Title: Aggregatibacter aphrophilus rplM – 50S ribosomal protein L13

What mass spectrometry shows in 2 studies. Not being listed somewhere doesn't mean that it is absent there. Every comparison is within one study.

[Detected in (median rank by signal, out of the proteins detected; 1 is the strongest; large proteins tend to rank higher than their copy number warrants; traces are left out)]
- cultured cells | no. 60 of 1600 (1 study)
- HGEK-16 gingival keratinocytes (Homo sapiens with Aggregatibacter aphrophilus with Aggregatibacter actinomycetemcomitans) | no. 1500 of 3300 (1 study)
- HGEK-16 gingival keratinocytes (Homo sapiens with Aggregatibacter aphrophilus) | no. 1600 of 3300 (1 study)

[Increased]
- immortalized human gingival keratinocyte HGEK-16 cells; HK83 Δtle5 Δglh vs wild-type HK83, both with A. actinomycetemcomitans JP2: 1.9× (n=6)